## Gallus gallus AP2 associated kinase 1 (AAK1) [A0A1D5NWL7]

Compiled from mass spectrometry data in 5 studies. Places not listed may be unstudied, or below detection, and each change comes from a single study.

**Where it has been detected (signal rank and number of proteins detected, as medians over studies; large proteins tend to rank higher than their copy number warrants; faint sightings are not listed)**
brain; no. 1600 of 6300 (1 study)
embryonic fibroblasts; no. 1400 of 2300 (1 study)
bursa of Fabricius (Gallus gallus with Reticuloendotheliosis virus); no. 2300 of 5600 (1 study)
DT40 cells; no. 3200 of 6100 (1 study)

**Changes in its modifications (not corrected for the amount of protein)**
S556 phosphorylation (A0A1D5NWL7): 4 h incubation at 37.8 °C vs diapause [chicken embryos (blastoderm)]: 1.6x lower (n=3)
S597 phosphorylation (A0A1D5NWL7): 4 h incubation at 37.8 °C vs diapause [chicken embryos (blastoderm)]: 1.5x higher (n=3)
T539 phosphorylation (A0A1D5NWL7): 4 h incubation at 37.8 °C vs diapause [chicken embryos (blastoderm)]: 1.3x higher (n=3)